Title: Stearoyl-[acyl-carrier-protein] 9-desaturase, chloroplastic (ACPD), Glycine max

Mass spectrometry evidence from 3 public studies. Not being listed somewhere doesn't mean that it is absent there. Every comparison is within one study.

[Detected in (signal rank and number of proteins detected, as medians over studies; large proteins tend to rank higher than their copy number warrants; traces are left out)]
- leaf | rank 2300 of 4500 (2 studies, 1200 to 3300)

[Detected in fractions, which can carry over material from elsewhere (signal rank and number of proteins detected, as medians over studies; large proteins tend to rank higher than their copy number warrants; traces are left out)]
- root nodule, mitochondria | rank 660 of 2600 (1 study)

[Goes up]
- low phosphate vs high phosphate — first trifoliate leaves of soybean (Williams 82) seedlings grown hydroponically — 2.5× (n=3)